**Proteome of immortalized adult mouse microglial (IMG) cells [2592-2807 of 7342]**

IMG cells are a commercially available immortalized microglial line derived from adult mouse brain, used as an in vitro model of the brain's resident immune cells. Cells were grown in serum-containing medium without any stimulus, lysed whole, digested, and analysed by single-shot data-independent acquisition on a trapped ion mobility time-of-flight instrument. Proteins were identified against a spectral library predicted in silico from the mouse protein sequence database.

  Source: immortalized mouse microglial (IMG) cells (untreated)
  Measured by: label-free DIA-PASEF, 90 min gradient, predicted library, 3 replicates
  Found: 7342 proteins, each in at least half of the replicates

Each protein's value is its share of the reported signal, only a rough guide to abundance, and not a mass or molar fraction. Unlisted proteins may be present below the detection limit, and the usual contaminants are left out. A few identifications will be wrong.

  Map2k3 (Dual specificity mitogen-activated protein kinase kinase 3) [O09110]; 64 ppm
  Rpl7l1 (Large ribosomal subunit protein uL30-like 1) [Q9D8M4]; 64 ppm
  Vps36 (Vacuolar protein-sorting-associated protein 36) [Q91XD6]; 64 ppm
  Syvn1 (E3 ubiquitin-protein ligase synoviolin) [Q9DBY1]; 64 ppm
  Sbno1 (Protein strawberry notch homolog 1) [Q689Z5]; 64 ppm
  Pepd (Xaa-Pro dipeptidase) [Q11136]; 64 ppm
  Clcc1 (Chloride channel CLIC-like protein 1) [Q99LI2]; 64 ppm
  Spg21 (Maspardin) [Q9CQC8]; 64 ppm
  Tsn (Translin) [Q62348]; 64 ppm
  Lamtor5 (Ragulator complex protein LAMTOR5) [Q9D1L9]; 64 ppm
  Prrc1 (Protein PRRC1) [Q3UPH1]; 64 ppm
  Lypla1 (Acyl-protein thioesterase 1) [P97823]; 64 ppm
  Stag2 (Cohesin subunit SA-2) [O35638]; 64 ppm
  Bcl7b (B-cell CLL/lymphoma 7 protein family member B) [Q921K9]; 64 ppm
  Atg13 (Autophagy-related protein 13) [Q91YI1]; 64 ppm
  Scarb1 (Scavenger receptor class B member 1) [Q61009]; 64 ppm
  Mipep (Mitochondrial intermediate peptidase) [A6H611]; 64 ppm
  Fra10ac1 (Protein FRA10AC1 homolog) [Q8BP78]; 64 ppm
  Lmf1 (Lipase maturation factor 1) [Q3U3R4]; 64 ppm
  Ndufa7 (NADH dehydrogenase [ubiquinone] 1 alpha subcomplex subunit 7) [Q9Z1P6]; 64 ppm
  Trmt61a (tRNA (adenine(58)-N(1))-methyltransferase catalytic subunit TRMT61A) [Q80XC2]; 64 ppm
  Brd4 (Bromodomain-containing protein 4) [Q9ESU6]; 64 ppm
  Maea (E3 ubiquitin-protein transferase MAEA) [Q4VC33]; 64 ppm
  Trmt1l (tRNA (guanine(27)-N(2))-dimethyltransferase) [A2RSY6]; 63 ppm
  Tax1bp1 (Tax1-binding protein 1 homolog) [Q3UKC1]; 63 ppm
  Mpst (3-mercaptopyruvate sulfurtransferase) [Q99J99]; 63 ppm
  Hacd3 (Very-long-chain (3R)-3-hydroxyacyl-CoA dehydratase 3) [Q8K2C9]; 63 ppm
  Hpf1 (Histone PARylation factor 1) [Q8CFE2]; 63 ppm
  Mrps26 (Small ribosomal subunit protein mS26) [Q80ZS3]; 63 ppm
  Xpnpep3 (Xaa-Pro aminopeptidase 3) [B7ZMP1]; 63 ppm
  Sec61g (Protein transport protein Sec61 subunit gamma) [P60060]; 63 ppm
  Nop9 (Nucleolar protein 9) [Q8BMC4]; 63 ppm
  Parn (Poly(A)-specific ribonuclease PARN) [Q8VDG3]; 63 ppm
  Gtf3c2 (General transcription factor 3C polypeptide 2) [Q8BL74]; 63 ppm
  Trappc8 (Trafficking protein particle complex 8) [A0A286YCX6]; 63 ppm
  Irf2bpl (Probable E3 ubiquitin-protein ligase IRF2BPL) [Q8K3X4]; 63 ppm
  Emc10 (ER membrane protein complex subunit 10) [Q3TAS6]; 63 ppm
  Stam2 (Signal transducing adapter molecule 2) [O88811]; 63 ppm
  Colec12 (Collectin-12) [Q8K4Q8]; 63 ppm
  Pum2 (Pumilio homolog 2) [Q80U58]; 63 ppm
  Spp1 (Osteopontin) [P10923]; 63 ppm
  Atp5me (ATP synthase F(0) complex subunit e, mitochondrial) [Q06185]; 63 ppm
  Phf8 (Histone lysine demethylase PHF8) [Q80TJ7]; 63 ppm
  Cdk9 (Cyclin-dependent kinase 9) [Q99J95]; 63 ppm
  Mrps18a (Large ribosomal subunit protein mL66) [Q99N85]; 63 ppm
  Ufsp2 (Ufm1-specific protease 2) [Q99K23]; 63 ppm
  Spryd4 (SPRY domain-containing protein 4) [Q91WK1]; 63 ppm
  Setd3 (Actin-histidine N-methyltransferase) [Q91WC0]; 63 ppm
  Mrps9 (Small ribosomal subunit protein uS9m) [Q9D7N3]; 63 ppm
  Prxl2a (Peroxiredoxin-like 2A) [Q9CYH2]; 63 ppm
  Gtf3c1 (General transcription factor 3C polypeptide 1) [Q8K284]; 63 ppm
  Ankrd17 (Ankyrin repeat domain-containing protein 17) [Q99NH0]; 63 ppm
  Kif13b (Kinesin family member 13B) [A0A286YCV9]; 63 ppm
  Arap1 (Arf-GAP with Rho-GAP domain, ANK repeat and PH domain-containing protein 1) [Q4LDD4]; 63 ppm
  Ehmt1 (Histone-lysine N-methyltransferase EHMT1) [Q5DW34]; 63 ppm
  Malt1 (Mucosa-associated lymphoid tissue lymphoma translocation protein 1 homolog) [Q2TBA3]; 62 ppm
  Mad1l1 (Mitotic spindle assembly checkpoint protein MAD1) [Q9WTX8]; 62 ppm
  Gtf2e1 (General transcription factor IIE subunit 1) [Q9D0D5]; 62 ppm
  Alkbh5 (RNA demethylase ALKBH5) [Q3TSG4]; 62 ppm
  Gpkow (G-patch domain and KOW motifs-containing protein) [Q56A08]; 62 ppm
  Mtnd5 (NADH-ubiquinone oxidoreductase chain 5) [P03921]; 62 ppm
  Rap2a (Ras-related protein Rap-2a) [Q80ZJ1]; 62 ppm
  Ubiad1 (UbiA prenyltransferase domain-containing protein 1) [Q9DC60]; 62 ppm
  Zfr (Zinc finger RNA-binding protein) [O88532]; 62 ppm
  Cstf3 (Cleavage stimulation factor subunit 3) [Q99LI7]; 62 ppm
  Banf1 (Barrier-to-autointegration factor) [O54962]; 62 ppm
  Usp10 (Ubiquitin carboxyl-terminal hydrolase 10) [P52479]; 62 ppm
  Prmt3 (Protein arginine N-methyltransferase 3) [Q922H1]; 62 ppm
  Smn1 (Survival motor neuron protein) [P97801]; 62 ppm
  Tbk1 (Serine/threonine-protein kinase TBK1) [Q9WUN2]; 62 ppm
  Rpia (Ribose-5-phosphate isomerase) [P47968]; 62 ppm
  Bcs1l (Mitochondrial chaperone BCS1) [Q9CZP5]; 62 ppm
  Eml2 (Echinoderm microtubule-associated protein-like 2) [Q7TNG5]; 62 ppm
  Xrcc1 (DNA repair protein XRCC1) [Q60596]; 62 ppm
  Mrpl46 (Large ribosomal subunit protein mL46) [Q9EQI8]; 62 ppm
  Wbp11 (WW domain-binding protein 11) [Q923D5]; 62 ppm
  Gde1 (Glycerophosphodiester phosphodiesterase 1) [Q9JL56]; 62 ppm
  Slc2a6 (Solute carrier family 2, facilitated glucose transporter member 6) [Q3UDF0]; 62 ppm
  Snrnp27 (U4/U6.U5 small nuclear ribonucleoprotein 27 kDa protein) [Q8K194]; 62 ppm
  Ppp1r10 (Serine/threonine-protein phosphatase 1 regulatory subunit 10) [Q80W00]; 61 ppm
  Pafah2 (Platelet-activating factor acetylhydrolase 2, cytoplasmic) [Q8VDG7]; 61 ppm
  Dbr1 (Lariat debranching enzyme) [Q923B1]; 61 ppm
  Arpc5l (Actin-related protein 2/3 complex subunit 5-like protein) [Q9D898]; 61 ppm
  Os9 (Protein OS-9) [Q8K2C7]; 61 ppm
  Kiaa2013 (Uncharacterized protein KIAA2013) [Q91X21]; 61 ppm
  Itga5 (Integrin alpha-5) [P11688]; 61 ppm
  Dhx38 (RNA helicase) [Q80X98]; 61 ppm
  Eif2b2 (Translation initiation factor eIF2B subunit beta) [Q99LD9]; 61 ppm
  Cryzl1 (Quinone oxidoreductase-like protein 1) [Q921W4]; 61 ppm
  Dnajc9 (DnaJ homolog subfamily C member 9) [Q91WN1]; 61 ppm
  Pdcd2 (Programmed cell death protein 2) [P46718]; 61 ppm
  Uri1 (Unconventional prefoldin RPB5 interactor) [Q3TLD5]; 61 ppm
  Sf3b5 (Splicing factor 3B subunit 5) [Q923D4]; 61 ppm
  Yipf5 (Protein YIPF5) [Q9EQQ2]; 61 ppm
  Eipr1 (EARP and GARP complex-interacting protein 1) [Q8K0G5]; 61 ppm
  Lyst (Lysosomal-trafficking regulator) [P97412]; 61 ppm
  Arhgap18 (Rho GTPase-activating protein 18) [Q8K0Q5]; 61 ppm
  Slc25a20 (Mitochondrial carnitine/acylcarnitine carrier protein) [Q9Z2Z6]; 61 ppm
  Nucb1 (Nucleobindin-1) [Q02819]; 61 ppm
  Zdhhc13 (Palmitoyltransferase ZDHHC13) [Q9CWU2]; 61 ppm
  Nup188 (Nucleoporin NUP188) [Q6ZQH8]; 61 ppm
  Ifrd1 (Interferon-related developmental regulator 1) [P19182]; 61 ppm
  Exoc4 (Exocyst complex component 4) [O35382]; 61 ppm
  Pip4p2 (Type 2 phosphatidylinositol 4,5-bisphosphate 4-phosphatase) [Q9CZX7]; 61 ppm
  Lemd3 (Inner nuclear membrane protein Man1) [Q9WU40]; 61 ppm
  Pnkp (Bifunctional polynucleotide phosphatase/kinase) [Q9JLV6]; 61 ppm
  Chaf1b (Chromatin assembly factor 1 subunit B) [Q9D0N7]; 61 ppm
  Cul5 (Cullin-5) [Q9D5V5]; 61 ppm
  Wdfy4 (WD repeat- and FYVE domain-containing protein 4) [E9Q2M9]; 61 ppm
  Ezr (Ezrin) [P26040]; 61 ppm
  Plin2 (Perilipin-2) [P43883]; 61 ppm
  Znf330 (Zinc finger protein 330) [Q922H9]; 61 ppm
  Cd2bp2 (CD2 antigen cytoplasmic tail-binding protein 2) [Q9CWK3]; 60 ppm
  Man2c1 (Alpha-mannosidase 2C1) [Q91W89]; 60 ppm
  Hdhd2 (Haloacid dehalogenase-like hydrolase domain-containing protein 2) [Q3UGR5]; 60 ppm
  Pea15 (Astrocytic phosphoprotein PEA-15) [Q62048]; 60 ppm
  Smim26 (Gene model 561, (NCBI)) [Q3V460]; 60 ppm
  Stat1 (Signal transducer and activator of transcription 1) [P42225]; 60 ppm
  Engase (Cytosolic endo-beta-N-acetylglucosaminidase) [Q8BX80]; 60 ppm
  Sec22b (Vesicle-trafficking protein SEC22b) [O08547]; 60 ppm
  Ltn1 (E3 ubiquitin-protein ligase listerin) [Q6A009]; 60 ppm
  Cnot3 (CCR4-NOT transcription complex subunit 3) [Q8K0V4]; 60 ppm
  Kdm1a (Lysine-specific histone demethylase 1A) [Q6ZQ88]; 60 ppm
  Ncapg (Non-SMC condensin I complex, subunit G) [E9PWG6]; 60 ppm
  Fdx2 (Ferredoxin-2, mitochondrial) [Q9CPW2]; 60 ppm
  Trappc11 (Trafficking protein particle complex subunit 11) [B2RXC1]; 60 ppm
  Slc25a17 (Peroxisomal membrane protein PMP34) [O70579]; 60 ppm
  Tmem205 (Transmembrane protein 205) [Q91XE8]; 60 ppm
  Dcp1a (mRNA-decapping enzyme 1A) [Q91YD3]; 60 ppm
  Dnajc5 (DnaJ homolog subfamily C member 5) [P60904]; 60 ppm
  Stub1 (E3 ubiquitin-protein ligase CHIP) [Q9WUD1]; 60 ppm
  Mib1 (E3 ubiquitin-protein ligase MIB1) [Q80SY4]; 60 ppm
  Slc12a9 (Solute carrier family 12 member 9) [Q99MR3]; 60 ppm
  Spart (Spartin) [Q8R1X6]; 60 ppm
  Kras (GTPase KRas) [P32883]; 60 ppm
  Parvg (Gamma-parvin) [Q9ERD8]; 60 ppm
  Hdgfl2 (Hepatoma-derived growth factor-related protein 2) [Q3UMU9]; 60 ppm
  Parp3 (Protein mono-ADP-ribosyltransferase PARP3) [Q3ULW8]; 60 ppm
  Fech (Ferrochelatase, mitochondrial) [P22315]; 60 ppm
  Trabd (TraB domain-containing protein) [Q99JY4]; 60 ppm
  Adprs (ADP-ribosylhydrolase ARH3) [Q8CG72]; 60 ppm
  Ndufb9 (NADH dehydrogenase [ubiquinone] 1 beta subcomplex subunit 9) [Q9CQJ8]; 59 ppm
  Ppp6r1 (Serine/threonine-protein phosphatase 6 regulatory subunit 1) [Q7TSI3]; 59 ppm
  Grsf1 (G-rich sequence factor 1) [Q8C5Q4]; 59 ppm
  Stx7 (Syntaxin-7) [O70439]; 59 ppm
  Elp3 (Elongator complex protein 3) [Q9CZX0]; 59 ppm
  Clcn7 (H(+)/Cl(-) exchange transporter 7) [O70496]; 59 ppm
  Upf3b (UPF3 regulator of nonsense transcripts homolog B (yeast)) [Q3ULL6]; 59 ppm
  Ddx51 (ATP-dependent RNA helicase DDX51) [Q6P9R1]; 59 ppm
  Bckdk (Branched-chain alpha-ketoacid dehydrogenase kinase) [O55028]; 59 ppm
  Svil (Supervillin) [Q8K4L3]; 59 ppm
  Cenpv (Centromere protein V) [Q9CXS4]; 59 ppm
  Fam111a (Serine protease FAM111A) [Q9D2L9]; 59 ppm
  Trim33 (E3 ubiquitin-protein ligase TRIM33) [Q99PP7]; 59 ppm
  Map3k20 (Mitogen-activated protein kinase kinase kinase 20) [Q9ESL4]; 59 ppm
  QNG1 (Queuosine 5'-phosphate N-glycosylase/hydrolase) [G3X8U3]; 59 ppm
  Scyl1 (N-terminal kinase-like protein) [Q9EQC5]; 59 ppm
  Rbm12 (RNA-binding protein 12) [Q8R4X3]; 59 ppm
  Sf3b6 (Splicing factor 3B subunit 6) [P59708]; 59 ppm
  Fam98a (Protein FAM98A) [Q3TJZ6]; 59 ppm
  Tsg101 (Tumor susceptibility gene 101 protein) [Q61187]; 59 ppm
  Lrrc25 (Leucine-rich repeat-containing protein 25) [Q8K1T1]; 59 ppm
  Dgkz (Diacylglycerol kinase zeta) [Q80UP3]; 59 ppm
  Pus10 (tRNA pseudouridine synthase Pus10) [Q9D3U0]; 58 ppm
  Dpp9 (Dipeptidyl peptidase 9) [Q8BVG4]; 58 ppm
  Arl6ip1 (ADP-ribosylation factor-like protein 6-interacting protein 1) [Q9JKW0]; 58 ppm
  Eml4 (Echinoderm microtubule-associated protein-like 4) [Q3UMY5]; 58 ppm
  Amfr (E3 ubiquitin-protein ligase AMFR) [Q9R049]; 58 ppm
  Kat7 (Histone acetyltransferase KAT7) [Q5SVQ0]; 58 ppm
  Arln (Sarcoplasmic/endoplasmic reticulum calcium ATPase regulator ARLN) [Q99M08]; 58 ppm
  Birc6 (Dual E2 ubiquitin-conjugating enzyme/E3 ubiquitin-protein ligase BIRC6) [O88738]; 58 ppm
  Tmsb4x (Thymosin beta-4) [P20065]; 58 ppm
  Rdh10 (Retinol dehydrogenase 10) [Q8VCH7]; 58 ppm
  Utp11 (Probable U3 small nucleolar RNA-associated protein 11) [Q9CZJ1]; 58 ppm
  Git1 (ARF GTPase-activating protein GIT1) [Q68FF6]; 58 ppm
  Wapl (Wings apart-like protein homolog) [Q65Z40]; 58 ppm
  Wdr41 (WD repeat-containing protein 41) [Q3UDP0]; 58 ppm
  Acbd5 (Acyl-CoA-binding domain-containing protein 5) [Q5XG73]; 58 ppm
  Comtd1 (Catechol O-methyltransferase domain-containing protein 1) [Q8BIG7]; 58 ppm
  Ndufv3 (Complex I-9kD) [Q3U422]; 58 ppm
  Ndufa5 (NADH dehydrogenase [ubiquinone] 1 alpha subcomplex subunit 5) [Q9CPP6]; 58 ppm
  Rybp (RING1 and YY1-binding protein) [Q8CCI5]; 58 ppm
  Rabif (Guanine nucleotide exchange factor MSS4) [Q91X96]; 58 ppm
  Alg9 (Alpha-1,2-mannosyltransferase ALG9) [Q8VDI9]; 58 ppm
  Chchd4 (Mitochondrial intermembrane space import and assembly protein 40) [Q8VEA4]; 58 ppm
  Ptp4a1 (Protein tyrosine phosphatase type IVA 1) [Q63739]; 58 ppm
  Vipas39 (Spermatogenesis-defective protein 39 homolog) [Q8BGQ1]; 58 ppm
  Zbtb8os (Protein archease) [Q505B7]; 58 ppm
  Dhx8 (ATP-dependent RNA helicase DHX8) [A2A4P0]; 58 ppm
  Abcb8 (Mitochondrial potassium channel ATP-binding subunit) [Q9CXJ4]; 58 ppm
  Get4 (Golgi to ER traffic protein 4 homolog) [Q9D1H7]; 58 ppm
  Anxa11 (Annexin A11) [P97384]; 58 ppm
  Pik3ap1 (Phosphoinositide 3-kinase adapter protein 1) [Q9EQ32]; 58 ppm
  Oxr1 (Oxidation resistance protein 1) [Q4KMM3]; 58 ppm
  Wnk1 (Serine/threonine-protein kinase WNK1) [P83741]; 58 ppm
  Cdkn2aip (CDKN2A-interacting protein) [Q8BI72]; 57 ppm
  Mecp2 (Methyl-CpG-binding protein 2) [Q9Z2D6]; 57 ppm
  Necap1 (Adaptin ear-binding coat-associated protein 1) [Q9CR95]; 57 ppm
  Gga1 (ADP-ribosylation factor-binding protein GGA1) [Q8R0H9]; 57 ppm
  Ndufb11 (NADH dehydrogenase [ubiquinone] 1 beta subcomplex subunit 11, mitochondrial) [O09111]; 57 ppm
  Syf2 (Pre-mRNA-splicing factor SYF2) [Q9D198]; 57 ppm
  Utp23 (rRNA-processing protein UTP23 homolog) [Q9CX11]; 57 ppm
  Qki (KH domain-containing RNA-binding protein QKI) [Q9QYS9]; 57 ppm
  Bnip3l (BCL2/adenovirus E1B 19 kDa protein-interacting protein 3-like) [Q9Z2F7]; 57 ppm
  Eef1akmt4 (EEF1A lysine methyltransferase 4) [P0DPE0]; 57 ppm
  Amdhd2 (N-acetylglucosamine-6-phosphate deacetylase) [Q8JZV7]; 57 ppm
  Ano6 (Anoctamin-6) [Q6P9J9]; 57 ppm
  Cyfip2 (Cytoplasmic FMR1-interacting protein 2) [Q5SQX6]; 57 ppm
  Ift22 (Intraflagellar transport protein 22 homolog) [Q9DAI2]; 57 ppm
  Nepro (Nucleolus and neural progenitor protein) [Q8R2U2]; 57 ppm
  Zfand6 (AN1-type zinc finger protein 6) [Q9DCH6]; 57 ppm
  Klc1 (Kinesin light chain 1) [O88447]; 57 ppm
  Pggt1b (Geranylgeranyl transferase type-1 subunit beta) [Q8BUY9]; 57 ppm
  Skap2 (Src kinase-associated phosphoprotein 2) [Q3UND0]; 57 ppm
  Numb (Protein numb homolog) [Q9QZS3]; 57 ppm
  Mrps6 (Small ribosomal subunit protein bS6m) [P58064]; 57 ppm